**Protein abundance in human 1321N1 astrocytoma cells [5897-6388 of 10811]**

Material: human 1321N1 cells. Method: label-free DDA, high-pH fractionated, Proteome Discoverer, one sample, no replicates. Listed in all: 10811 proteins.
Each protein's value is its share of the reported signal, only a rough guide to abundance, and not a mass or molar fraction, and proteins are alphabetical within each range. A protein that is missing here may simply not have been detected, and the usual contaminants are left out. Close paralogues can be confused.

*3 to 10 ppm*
ABCC5 (ATP-binding cassette sub-family C member 5); ABCD1 (ATP-binding cassette sub-family D member 1); ABHD17B (Alpha/beta hydrolase domain-containing protein 17B); ABITRAM (Protein Abitram); ABLIM3 (Actin-binding LIM protein 3); ACAD10 (Acyl-CoA dehydrogenase family member 10); ACADS (Short-chain specific acyl-CoA dehydrogenase, mitochondrial); ACAP3 (Arf-GAP with coiled-coil, ANK repeat and PH domain-containing protein 3); ACYP1 (Acylphosphatase-1); ADAT3 (Probable inactive tRNA-specific adenosine deaminase-like protein 3); ADCY3 (Adenylate cyclase type 3); AGA (N(4)-(beta-N-acetylglucosaminyl)-L-asparaginase); AK5 (Adenylate kinase isoenzyme 5); ALDH1A2 (Retinal dehydrogenase 2); ALKBH3 (Alpha-ketoglutarate-dependent dioxygenase alkB homolog 3); AMD1 (S-adenosylmethionine decarboxylase proenzyme).
AMIGO2 (Amphoterin-induced protein 2); AMOT (Angiomotin); ANGPTL2 (Angiopoietin-related protein 2); ANKRD12 (Ankyrin repeat domain-containing protein 12); ANKRD13B (Ankyrin repeat domain-containing protein 13B); ANKRD40 (Ankyrin repeat domain-containing protein 40); ANKRD46 (Ankyrin repeat domain-containing protein 46); AP4B1 (AP-4 complex subunit beta-1); APEX2 (DNA-(apurinic or apyrimidinic site) endonuclease 2); ARAP2 (Arf-GAP with Rho-GAP domain, ANK repeat and PH domain-containing protein 2); ARFRP1 (ADP-ribosylation factor-related protein 1); ARHGAP23 (Rho GTPase-activating protein 23); ARHGAP26 (Rho GTPase-activating protein 26); ARHGAP32 (Rho GTPase-activating protein 32); ARHGEF10L (Rho guanine nucleotide exchange factor 10-like protein); ARL6IP6 (ADP-ribosylation factor-like protein 6-interacting protein 6).
ARSB (Arylsulfatase B); ATG13 (Autophagy-related protein 13); ATRN (Attractin); ATXN3 (Ataxin-3); B4GALNT1 (Beta-1,4 N-acetylgalactosaminyltransferase 1); BAD (Bcl2-associated agonist of cell death); BAG4 (BAG family molecular chaperone regulator 4); BET1L (BET1-like protein); BLOC1S1 (Biogenesis of lysosome-related organelles complex 1 subunit 1); BMI1 (Polycomb complex protein BMI-1); BMP2K (BMP-2-inducible protein kinase); BPHL (Serine hydrolase BPHL); BRD9 (Bromodomain-containing protein 9); BRF1 (Transcription factor IIIB 90 kDa subunit); BRMS1L (Breast cancer metastasis-suppressor 1-like protein); BRPF3 (Bromodomain and PHD finger-containing protein 3).
BTBD10 (BTB/POZ domain-containing protein 10); BTD (Biotinidase); C5orf24 (UPF0461 protein C5orf24); C8orf33 (UPF0488 protein C8orf33); CAMK1D (Calcium/calmodulin-dependent protein kinase type 1D); CAMLG (Guided entry of tail-anchored proteins factor CAMLG); CAPN5 (Calpain-5); CARD19 (Caspase recruitment domain-containing protein 19); CASP8AP2 (CASP8-associated protein 2); CCDC14 (Coiled-coil domain-containing protein 14); CCDC174 (Coiled-coil domain-containing protein 174); CCDC186 (Coiled-coil domain-containing protein 186); CCDC77 (Coiled-coil domain-containing protein 77); CCDC90B (Coiled-coil domain-containing protein 90B, mitochondrial); CCDC9B (Coiled-coil domain-containing protein 9B); CCND3 (G1/S-specific cyclin-D3).
CCS (Copper chaperone for superoxide dismutase); CD63 (CD63 antigen); CD82 (CD82 antigen); CDAN1 (Codanin-1); CDC45 (Cell division control protein 45 homolog); CEP164 (Centrosomal protein of 164 kDa); CEP78 (Centrosomal protein of 78 kDa); CETN2 (Centrin-2); CETN3 (Centrin-3); CFAP45 (Cilia- and flagella-associated protein 45); CHCHD2 (Coiled-coil-helix-coiled-coil-helix domain-containing protein 2); CHD6 (Chromodomain-helicase-DNA-binding protein 6); CIB1 (Calcium and integrin-binding protein 1); CILK1 (Serine/threonine-protein kinase ICK); CILP (Cartilage intermediate layer protein 1); CKS1B (Cyclin-dependent kinases regulatory subunit 1).
CLEC3B (Tetranectin); CLGN (Calmegin); CLYBL (Citramalyl-CoA lyase, mitochondrial); CNNM4 (Metal transporter CNNM4); COA6 (Cytochrome c oxidase assembly factor 6 homolog); COL13A1 (Collagen alpha-1(XIII) chain); COMMD2 (COMM domain-containing protein 2); COQ4 (Ubiquinone biosynthesis protein COQ4 homolog, mitochondrial); CORO2B (Coronin-2B); COX11 (Cytochrome c oxidase assembly protein COX11, mitochondrial); CRACR2A (EF-hand calcium-binding domain-containing protein 4B); CRMP1 (Dihydropyrimidinase-related protein 1); CRYBG2 (Beta/gamma crystallin domain-containing protein 2); CSGALNACT2 (Chondroitin sulfate N-acetylgalactosaminyltransferase 2); CSPP1 (Centrosome and spindle pole-associated protein 1); CST3 (Cystatin-C).
CTC1 (CST complex subunit CTC1); CUL9 (Cullin-9); CYBRD1 (Plasma membrane ascorbate-dependent reductase CYBRD1); CYTH1 (Cytohesin-1); D2HGDH (D-2-hydroxyglutarate dehydrogenase, mitochondrial); DAAM1 (Disheveled-associated activator of morphogenesis 1); DACH1 (Dachshund homolog 1); DCAF10 (DDB1- and CUL4-associated factor 10); DCTN5 (Dynactin subunit 5); DCUN1D3 (DCN1-like protein 3); DDA1 (DET1- and DDB1-associated protein 1); DDX60 (Probable ATP-dependent RNA helicase DDX60); DENND2B (DENN domain-containing protein 2B); DENND6A (Protein DENND6A); DEPDC5 (GATOR1 complex protein DEPDC5); DESI1 (Desumoylating isopeptidase 1).
DGLUCY (D-glutamate cyclase, mitochondrial); DGUOK (Deoxyguanosine kinase, mitochondrial); DHRS1 (Dehydrogenase/reductase SDR family member 1); DHRS7B (Dehydrogenase/reductase SDR family member 7B); DIP2A (Disco-interacting protein 2 homolog A); DMAC1 (Distal membrane-arm assembly complex protein 1); DNAJC17 (DnaJ homolog subfamily C member 17); DOCK11 (Dedicator of cytokinesis protein 11); DOCK6 (Dedicator of cytokinesis protein 6); DOT1L (Histone-lysine N-methyltransferase, H3 lysine-79 specific); DPEP1 (Dipeptidase 1); DPH6 (Diphthine--ammonia ligase); DPH7 (Diphthine methyltransferase); DTL (Denticleless protein homolog); DTNB (Dystrobrevin beta); DTWD1 (tRNA-uridine aminocarboxypropyltransferase 1).
E2F6 (Transcription factor E2F6); EBAG9 (Receptor-binding cancer antigen expressed on SiSo cells); EBF1 (Transcription factor COE1); EEF1AKMT1 (EEF1A lysine methyltransferase 1); EFCAB14 (EF-hand calcium-binding domain-containing protein 14); ELP5 (Elongator complex protein 5); EME1 (Structure-specific endonuclease subunit EME1); ENTPD5 (Nucleoside diphosphate phosphatase ENTPD5); EPB41L4B (Band 4.1-like protein 4B); EPC2 (Enhancer of polycomb homolog 2); EPCAM (Epithelial cell adhesion molecule); EPHA4 (Ephrin type-A receptor 4); EPHB3 (Ephrin type-B receptor 3); ETNK1 (Ethanolamine kinase 1); EURL (Protein EURL homolog); EVPL (Envoplakin).
EXD2 (Exonuclease 3'-5' domain-containing protein 2); F3 (Tissue factor); F8A1 (40-kDa huntingtin-associated protein); FAAP100 (Fanconi anemia core complex-associated protein 100); FAM111A (Serine protease FAM111A); FAM118B (Protein FAM118B); FAM161A (Protein FAM161A); FAM204A (Protein FAM204A); FAM3A (Protein FAM3A); FAM83F (Protein FAM83F); FANCE (Fanconi anemia group E protein); FAR2 (Fatty acyl-CoA reductase 2); FBRS (Probable fibrosin-1); FBXO4 (F-box only protein 4); FBXO9 (F-box only protein 9); FBXW11 (F-box/WD repeat-containing protein 11).
FCHSD1 (F-BAR and double SH3 domains protein 1); FGF5 (Fibroblast growth factor 5); FMN1 (Formin-1); FNTB (Protein farnesyltransferase subunit beta); FOXRED2 (FAD-dependent oxidoreductase domain-containing protein 2); FRMD8 (FERM domain-containing protein 8); FUT11 (GDP-fucose protein O-fucosyltransferase 4); FUT8 (Alpha-(1,6)-fucosyltransferase); FYN (Tyrosine-protein kinase Fyn); GAB2 (GRB2-associated-binding protein 2); GABPB1 (GA-binding protein subunit beta-1); GALNS (N-acetylgalactosamine-6-sulfatase); GAMT (Guanidinoacetate N-methyltransferase); GAS6 (Growth arrest-specific protein 6); GATAD1 (GATA zinc finger domain-containing protein 1); GCA (Grancalcin).
GEN1 (Flap endonuclease GEN homolog 1); GGNBP2 (Gametogenetin-binding protein 2); GHITM (Growth hormone-inducible transmembrane protein); GLI2 (Zinc finger protein GLI2); GLIPR2 (Golgi-associated plant pathogenesis-related protein 1); GNA12 (Guanine nucleotide-binding protein subunit alpha-12); GNAI1 (Guanine nucleotide-binding protein G(i) subunit alpha-1); GOLT1B (Vesicle transport protein GOT1B); GON4L (GON-4-like protein); GORAB (RAB6-interacting golgin); GPALPP1 (GPALPP motifs-containing protein 1); GPANK1 (G patch domain and ankyrin repeat-containing protein 1); GPN2 (GPN-loop GTPase 2); GPR107 (Protein GPR107); GPR89B (Golgi pH regulator B); GPS2 (G protein pathway suppressor 2).
GPSM2 (G-protein-signaling modulator 2); GREB1L (GREB1-like protein); GTPBP8 (GTP-binding protein 8); H1-1 (Histone H1.1); H3-3A (Histone H3.3); HCFC2 (Host cell factor 2); HDAC5 (Histone deacetylase 5); HDAC8 (Histone deacetylase 8); HEG1 (Protein HEG homolog 1); HSCB (Iron-sulfur cluster co-chaperone protein HscB); HSDL1 (Inactive hydroxysteroid dehydrogenase-like protein 1); ICAM1 (Intercellular adhesion molecule 1); ICE1 (Little elongation complex subunit 1); ICE2 (Little elongation complex subunit 2); IFT20 (Intraflagellar transport protein 20 homolog); IFT52 (Intraflagellar transport protein 52 homolog).
IL1RAP (Interleukin-1 receptor accessory protein); INO80E (INO80 complex subunit E); INTS15 (Integrator complex subunit 15); IRAK4 (Interleukin-1 receptor-associated kinase 4); IRS2 (Insulin receptor substrate 2); IRS4 (Insulin receptor substrate 4); ISOC2 (Isochorismatase domain-containing protein 2); ITGA1 (Integrin alpha-1); ITM2C (Integral membrane protein 2C); ITPR1 (Inositol 1,4,5-trisphosphate-gated calcium channel ITPR1); ITPRIPL2 (Inositol 1,4,5-trisphosphate receptor-interacting protein-like 2); JCAD (Junctional cadherin 5-associated protein); JPH1 (Junctophilin-1); KAT14 (Cysteine-rich protein 2-binding protein); KBTBD4 (Kelch repeat and BTB domain-containing protein 4); KCNN4 (Intermediate conductance calcium-activated potassium channel protein 4).
KCNQ5 (Potassium voltage-gated channel subfamily KQT member 5); KDM6A (Lysine-specific demethylase 6A); KHK (Ketohexokinase); KIAA0586 (Protein TALPID3); KIAA0930 (Uncharacterized protein KIAA0930); KIAA1191 (Putative monooxygenase p33MONOX); KIF16B (Kinesin-like protein KIF16B); KIF18A (Kinesin-like protein KIF18A); KLHDC3 (Kelch domain-containing protein 3); KLHL11 (Kelch-like protein 11); KLHL12 (Kelch-like protein 12); KLHL15 (Kelch-like protein 15); KMT2C (Histone-lysine N-methyltransferase 2C); KRAS (GTPase KRas); L3MBTL2 (Lethal(3)malignant brain tumor-like protein 2); LAD1 (Ladinin-1).
LAMB3 (Laminin subunit beta-3); LAMC2 (Laminin subunit gamma-2); LDAH (Lipid droplet-associated hydrolase); LENG9 (Leukocyte receptor cluster member 9); LGALS3BP (Galectin-3-binding protein); LIMK2 (LIM domain kinase 2); LIN28B (Protein lin-28 homolog B); LMBRD2 (G-protein coupled receptor-associated protein LMBRD2); LMF2 (Lipase maturation factor 2); LPGAT1 (Acyl-CoA:lysophosphatidylglycerol acyltransferase 1); LRP12 (Low-density lipoprotein receptor-related protein 12); LRP6 (Low-density lipoprotein receptor-related protein 6); LRRC15 (Leucine-rich repeat-containing protein 15); LZTR1 (Leucine-zipper-like transcriptional regulator 1); MAD2L1BP (MAD2L1-binding protein); MAD2L2 (Mitotic spindle assembly checkpoint protein MAD2B).
MAGED1 (Melanoma-associated antigen D1); MAP2K6 (Dual specificity mitogen-activated protein kinase kinase 6); MAP4K2 (Mitogen-activated protein kinase kinase kinase kinase 2); MARS2 (Methionine--tRNA ligase, mitochondrial); MAST2 (Microtubule-associated serine/threonine-protein kinase 2); MAX (Protein max); MBD1 (Methyl-CpG-binding domain protein 1); MECR (Enoyl-[acyl-carrier-protein] reductase, mitochondrial); MED28 (Mediator of RNA polymerase II transcription subunit 28); METTL15 (12S rRNA N(4)-cytidine methyltransferase METTL15); METTL25B (Methyltransferase-like protein 25B); MFSD1 (Lysosomal dipeptide transporter MFSD1); MIS18BP1 (Mis18-binding protein 1); MND1 (Meiotic nuclear division protein 1 homolog); MON1A (Vacuolar fusion protein MON1 homolog A); MRFAP1L2 (MORF4 family associated protein 1 like 2).
MRM2 (rRNA methyltransferase 2, mitochondrial); MRPL33 (Large ribosomal subunit protein bL33m); MRPL55 (Large ribosomal subunit protein mL55); MSL3 (MSL complex subunit 3); MTFR1L (Mitochondrial fission regulator 1-like); MTHFS (5-formyltetrahydrofolate cyclo-ligase); MTRES1 (Mitochondrial transcription rescue factor 1); MUC5B (Mucin-5B); MYBL2 (Myb-related protein B); NAA80 (N-alpha-acetyltransferase 80); NAGA (Alpha-N-acetylgalactosaminidase); NBR1 (Next to BRCA1 gene 1 protein); NCOA1 (Nuclear receptor coactivator 1); NCOA6 (Nuclear receptor coactivator 6); NDN (Necdin); NDUFAF6 (NADH dehydrogenase (ubiquinone) complex I, assembly factor 6).
NDUFB1 (NADH dehydrogenase [ubiquinone] 1 beta subcomplex subunit 1); NDUFB11 (NADH dehydrogenase [ubiquinone] 1 beta subcomplex subunit 11, mitochondrial); NEK6 (Serine/threonine-protein kinase Nek6); NFYA (Nuclear transcription factor Y subunit alpha); NIPSNAP3A (Protein NipSnap homolog 3A); NME6 (Nucleoside diphosphate kinase 6); NOCT (Nocturnin); NOMO1 (BOS complex subunit NOMO1); NPRL2 (GATOR1 complex protein NPRL2); NSMAF (Protein FAN); NT5C3B (7-methylguanosine phosphate-specific 5'-nucleotidase); NUDT12 (NAD-capped RNA hydrolase NUDT12); NUDT18 (8-oxo-dGDP phosphatase NUDT18); OGFOD3 (2-oxoglutarate and iron-dependent oxygenase domain-containing protein 3); ONECUT3 (One cut domain family member 3); OPHN1 (Oligophrenin-1).
OSTM1 (Osteopetrosis-associated transmembrane protein 1); OTUD3 (OTU domain-containing protein 3); OTUD5 (OTU domain-containing protein 5); OXNAD1 (Oxidoreductase NAD-binding domain-containing protein 1); PAIP2 (Polyadenylate-binding protein-interacting protein 2); PAM (Peptidyl-glycine alpha-amidating monooxygenase); PAN2 (PAN2-PAN3 deadenylation complex catalytic subunit PAN2); PANX1 (Pannexin-1); PARP10 (Protein mono-ADP-ribosyltransferase PARP10); PCBD2 (Pterin-4-alpha-carbinolamine dehydratase 2); PCGF2 (Polycomb group RING finger protein 2); PDLIM2 (PDZ and LIM domain protein 2); PEDS1 (Plasmanylethanolamine desaturase 1); PEG10 (Retrotransposon-derived protein PEG10); PEX13 (Peroxisomal membrane protein PEX13); PGAP4 (GPI-N-acetylgalactosamine transferase PGAP4).
PHACTR2 (Phosphatase and actin regulator 2); PHF12 (PHD finger protein 12); PIGU (GPI-anchor transamidase component PIGU); PIK3R3 (Phosphatidylinositol 3-kinase regulatory subunit gamma); PLAAT3 (Phospholipase A and acyltransferase 3); PLCXD3 (PI-PLC X domain-containing protein 3); PLEKHA6 (Pleckstrin homology domain-containing family A member 6); PLEKHO2 (Pleckstrin homology domain-containing family O member 2); PLGRKT (Plasminogen receptor (KT)); PNMA1 (Paraneoplastic antigen Ma1); POC1A (POC1 centriolar protein homolog A); POLR2I (DNA-directed RNA polymerase II subunit RPB9); POMGNT2 (Protein O-linked-mannose beta-1,4-N-acetylglucosaminyltransferase 2); PPP1R11 (E3 ubiquitin-protein ligase PPP1R11); PPP1R37 (Protein phosphatase 1 regulatory subunit 37); PPP1R3D (Protein phosphatase 1 regulatory subunit 3D).
PPP2R5B (Serine/threonine-protein phosphatase 2A 56 kDa regulatory subunit beta isoform); PRCP (Lysosomal Pro-X carboxypeptidase); PRDM10 (PR domain zinc finger protein 10); PRKAB2 (5'-AMP-activated protein kinase subunit beta-2); PTDSS1 (Phosphatidylserine synthase 1); PTMA (Prothymosin alpha); PTPN3 (Tyrosine-protein phosphatase non-receptor type 3); R3HDM1 (R3H domain-containing protein 1); RAB24 (Ras-related protein Rab-24); RAB4A (Ras-related protein Rab-4A); RAB5B (Ras-related protein Rab-5B); RAD17 (Cell cycle checkpoint protein RAD17); RALGAPA1 (Ral GTPase-activating protein subunit alpha-1); RANGRF (Ran guanine nucleotide release factor); RAVER2 (Ribonucleoprotein PTB-binding 2); RBFA (Putative ribosome-binding factor A, mitochondrial).
RBL1 (Retinoblastoma-like protein 1); RBM4B (RNA-binding protein 4B); RBM7 (RNA-binding protein 7); RBMX2 (RNA-binding motif protein, X-linked 2); RBP1 (Retinol-binding protein 1); REEP3 (Receptor expression-enhancing protein 3); RFFL (E3 ubiquitin-protein ligase rififylin); RFX5 (DNA-binding protein RFX5); RHOBTB3 (Rho-related BTB domain-containing protein 3); RILPL1 (RILP-like protein 1); RMND1 (Required for meiotic nuclear division protein 1 homolog); RMND5A (E3 ubiquitin-protein transferase RMND5A); RNF10 (E3 ubiquitin-protein ligase RNF10); RNF130 (E3 ubiquitin-protein ligase RNF130); RP9 (Retinitis pigmentosa 9 protein); RPS6KC1 (Ribosomal protein S6 kinase delta-1).
RPUSD4 (Pseudouridylate synthase RPUSD4, mitochondrial); RUFY3 (Protein RUFY3); S100P (Protein S100-P); SALL2 (Sal-like protein 2); SAP30 (Histone deacetylase complex subunit SAP30); SCAMP4 (Secretory carrier-associated membrane protein 4); SCAP (Sterol regulatory element-binding protein cleavage-activating protein); SCUBE3 (Signal peptide, CUB and EGF-like domain-containing protein 3); SDHAF2 (Succinate dehydrogenase assembly factor 2, mitochondrial); SDSL (Serine dehydratase-like); SEC14L2 (SEC14-like protein 2); SEC22A (Vesicle-trafficking protein SEC22a); SEPSECS (O-phosphoseryl-tRNA(Sec) selenium transferase); SERINC1 (Serine incorporator 1); SETD1B (Histone-lysine N-methyltransferase SETD1B); SETD7 (Histone-lysine N-methyltransferase SETD7).
SETMAR (Histone-lysine N-methyltransferase SETMAR); SFT2D3 (Vesicle transport protein SFT2C); SFXN2 (Sideroflexin-2); SGSH (N-sulphoglucosamine sulphohydrolase); SH3BP5L (SH3 domain-binding protein 5-like); SH3PXD2A (SH3 and PX domain-containing protein 2A); SHB (SH2 domain-containing adapter protein B); SIKE1 (Suppressor of IKBKE 1); SIRT5 (NAD-dependent protein deacylase sirtuin-5, mitochondrial); SIRT7 (NAD-dependent protein deacetylase sirtuin-7); SLC27A3 (Long-chain fatty acid transport protein 3); SLC30A9 (Proton-coupled zinc antiporter SLC30A9, mitochondrial); SLC35A2 (UDP-galactose translocator); SLC35F6 (Solute carrier family 35 member F6); SLC38A7 (Sodium-coupled neutral amino acid transporter 7); SLC9A1 (Sodium/hydrogen exchanger 1).
SLF2 (SMC5-SMC6 complex localization factor protein 2); SMAD2 (Mothers against decapentaplegic homolog 2); SMIM20 (Small integral membrane protein 20); SMYD4 (Protein-lysine N-methyltransferase SMYD4); SNAP47 (Synaptosomal-associated protein 47); SNRPF (Small nuclear ribonucleoprotein F); SNX14 (Sorting nexin-14); SNX25 (Sorting nexin-25); SP1 (Transcription factor Sp1); SP3 (Transcription factor Sp3); SRXN1 (Sulfiredoxin-1); SSX1 (Protein SSX1); STK26 (Serine/threonine-protein kinase 26); STK32C (Serine/threonine-protein kinase 32C); SUFU (Suppressor of fused homolog); SYK (Tyrosine-protein kinase SYK).
TATDN3 (Deoxyribonuclease TATDN3); TEC (Tyrosine-protein kinase Tec); TFE3 (Transcription factor E3); TGFB2 (Transforming growth factor beta-2 proprotein); TGFBR2 (TGF-beta receptor type-2); THAP4 (Peroxynitrite isomerase THAP4); TIMM22 (Mitochondrial import inner membrane translocase subunit Tim22); TMCC1 (Transmembrane and coiled-coil domains protein 1); TMCO4 (Transmembrane and coiled-coil domain-containing protein 4); TMEM102 (Transmembrane protein 102); TMEM245 (Transmembrane protein 245); TMEM63A (Mechanosensitive cation channel TMEM63A); TMEM63B (Mechanosensitive cation channel TMEM63B); TMEM70 (Transmembrane protein 70, mitochondrial); TNFAIP8L1 (Tumor necrosis factor alpha-induced protein 8-like protein 1); TNFRSF10A (Tumor necrosis factor receptor superfamily member 10A).
TOP3B (DNA topoisomerase 3-beta-1); TRAF3 (TNF receptor-associated factor 3); TRAF5 (TNF receptor-associated factor 5); TRAPPC1 (Trafficking protein particle complex subunit 1); TRIM44 (Tripartite motif-containing protein 44); TRIM62 (E3 ubiquitin-protein ligase TRIM62); TRNAU1AP (tRNA selenocysteine 1-associated protein 1); TRPM7 (Transient receptor potential cation channel subfamily M member 7); TSC22D3 (TSC22 domain family protein 3); TSHZ3 (Teashirt homolog 3); TSTD2 (Thiosulfate sulfurtransferase/rhodanese-like domain-containing protein 2); TTC12 (Tetratricopeptide repeat protein 12); TTYH2 (Protein tweety homolog 2); TVP23B (Golgi apparatus membrane protein TVP23 homolog B); TWNK (Twinkle mtDNA helicase); TXNDC15 (Thioredoxin domain-containing protein 15).
UBE2E2 (Ubiquitin-conjugating enzyme E2 E2); UBE2G1 (Ubiquitin-conjugating enzyme E2 G1); UBN2 (Ubinuclein-2); UBXN2A (UBX domain-containing protein 2A); UCK1 (Uridine-cytidine kinase 1); UNC119 (Protein unc-119 homolog A); UPP1 (Uridine phosphorylase 1); UQCC1 (Ubiquinol-cytochrome c reductase complex assembly factor 1); USP40 (Ubiquitin carboxyl-terminal hydrolase 40); VAMP8 (Vesicle-associated membrane protein 8); VEZT (Vezatin); VLDLR (Very low-density lipoprotein receptor); VMA12 (Vacuolar ATPase assembly protein VMA12); VWA1 (von Willebrand factor A domain-containing protein 1); WASHC2C (WASH complex subunit 2C); WDR35 (WD repeat-containing protein 35).
WDR37 (WD repeat-containing protein 37); WDR41 (WD repeat-containing protein 41); WDR53 (WD repeat-containing protein 53); WDSUB1 (WD repeat, SAM and U-box domain-containing protein 1); WNK3 (Serine/threonine-protein kinase WNK3); WWTR1 (WW domain-containing transcription regulator protein 1); YBEY (Endoribonuclease YbeY); YIPF5 (Protein YIPF5); YJU2B (Probable splicing factor YJU2B); ZBTB33 (Transcriptional regulator Kaiso); ZBTB8OS (Protein archease); ZBTB9 (Zinc finger and BTB domain-containing protein 9); ZCCHC17 (Zinc finger CCHC domain-containing protein 17); ZCCHC4 (rRNA N(6)-adenosine-methyltransferase ZCCHC4); ZDHHC6 (Palmitoyltransferase ZDHHC6); ZFYVE9 (Zinc finger FYVE domain-containing protein 9).
ZKSCAN1 (Zinc finger protein with KRAB and SCAN domains 1); ZMIZ1 (Zinc finger MIZ domain-containing protein 1); ZNF16 (Zinc finger protein 16); ZNF24 (Zinc finger protein 24); ZNF407 (Zinc finger protein 407); ZNF618 (Zinc finger protein 618); ZNF625 (Zinc finger protein 625); ZNF639 (Zinc finger protein 639); ZNF672 (Zinc finger protein 672); ZNF706 (Zinc finger protein 706); ZNF746 (Zinc finger protein 746); ZNHIT3 (Zinc finger HIT domain-containing protein 3).